**Akkermansia muciniphila Thiamine-phosphate synthase (thiE)**

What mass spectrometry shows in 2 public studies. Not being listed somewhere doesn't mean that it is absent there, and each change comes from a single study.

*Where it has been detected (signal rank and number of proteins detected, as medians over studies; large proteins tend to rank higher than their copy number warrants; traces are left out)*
- feces (Mus musculus with Bacteroides caecimuris with Akkermansia muciniphila) [no. 2100 of 3900 (1 study)]

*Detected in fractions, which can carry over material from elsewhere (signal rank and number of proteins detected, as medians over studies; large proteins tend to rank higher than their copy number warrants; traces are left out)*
- cultured cells, extracellular vesicles [no. 260 of 1200 (1 study)]

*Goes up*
- added Akkermansia muciniphila vs Bacteroides caecimuris alone, in control mice — feces of gnotobiotic mice colonized with Bacteroides caecimuris — quantified only in wild type, +Akkermansia (n=6)
- added Akkermansia muciniphila vs Bacteroides caecimuris alone, in Hsp60-deleted mice — feces of gnotobiotic mice colonized with Bacteroides caecimuris — quantified only in Hsp60 deletion, +Akkermansia (n=6)